Title: Rattus norvegicus Wdr59 – WD repeat domain 59

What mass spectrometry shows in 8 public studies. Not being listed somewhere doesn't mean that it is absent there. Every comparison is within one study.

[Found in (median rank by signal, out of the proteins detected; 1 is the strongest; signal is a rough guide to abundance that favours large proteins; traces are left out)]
  prostate	no. 2100 of 3900 (1 study)
  frontal cortex	no. 3800 of 6700 (1 study)
  heart primordium	no. 4100 of 7200 (1 study)
  heart	no. 4000 of 6500 (2 studies, 3900 to 4100)
  bone marrow mesenchymal stromal cells	no. 4400 of 7300 (1 study)
  primitive heart tube	no. 4800 of 7100 (1 study)
  INS-1E cells	no. 5900 of 10000 (1 study)

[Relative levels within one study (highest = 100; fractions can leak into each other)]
  fractions of INS-1E cells: nucleus 100, membranes 32, whole 27, cytoplasm 20

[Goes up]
  7-day myotubes vs undifferentiated myoblasts — membrane-enriched fraction of rat L6 myoblast cell line differentiated into myotubes — 1.9x (n=3)

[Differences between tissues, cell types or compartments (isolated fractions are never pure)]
  nucleus vs total lysate — Rattus norvegicus INS-1E cells — 3.3x higher (n=3)